**Escherichia coli gmd (GDP-mannose 4,6-dehydratase)**

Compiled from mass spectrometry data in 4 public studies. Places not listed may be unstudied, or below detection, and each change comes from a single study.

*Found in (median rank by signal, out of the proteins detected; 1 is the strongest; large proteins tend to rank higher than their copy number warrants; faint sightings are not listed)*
• biofilm	no. 1100 of 2400 (1 study)
• cultured cells (Escherichia coli with Escherichia virus T7)	no. 1700 of 2700 (1 study)
• SNU-C5 cells (Homo sapiens with Escherichia coli)	no. 5100 of 9100 (1 study)

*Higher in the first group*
• TMN-selected variant TMN_2 vs parental strain, both water controls, in biofilms of Escherichia coli variant TMN_2 derived from strain Ec1655 vs biofilms of Escherichia coli strain Ec1655: quantified only in Ec1655 var2 water (n=4)
• EPEC-0 infection (2 h) vs uninfected, in human SNU-C5 colorectal cancer cells: 7.5x (n=2)
• EPEC-1 infection (2 h) vs uninfected, in human SNU-C5 colorectal cancer cells: 38x (n=2)
• EPEC-2 infection (2 h) vs uninfected, in human SNU-C5 colorectal cancer cells: 32x (n=2)
• EPEC-1 TirAA infection (2 h) vs uninfected, in human SNU-C5 colorectal cancer cells: 46x (n=2)

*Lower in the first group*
• 0.05 mM IPTG vs no IPTG, phaB plasmid, in engineered E. coli strain MX203 cultures: 72x (n=3)
• 0.5 mM IPTG vs no IPTG, phaB plasmid, in engineered E. coli strain MX203 cultures: quantified only in phaB uninduced (n=3)